Chlamydomonas reinhardtii Uncharacterized protein (CHLRE_02g144850v5)

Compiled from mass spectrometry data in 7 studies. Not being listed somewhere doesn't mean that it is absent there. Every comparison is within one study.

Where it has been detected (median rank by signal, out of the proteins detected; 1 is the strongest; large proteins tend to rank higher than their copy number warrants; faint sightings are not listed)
cultured cells	#1800 of 4400 (6 studies, 840 to 3500)

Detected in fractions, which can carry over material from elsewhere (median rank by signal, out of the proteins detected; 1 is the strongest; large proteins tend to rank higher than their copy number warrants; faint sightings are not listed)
thylakoids, BN-PAGE gel region	#85 of 820 (1 study)

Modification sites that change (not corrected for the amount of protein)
S29 phosphorylation (CHLRE_02g144850v5): Chlamydomonas reinhardtii cells; PetD ΔN vs wild type: 1.9x lower (n=4)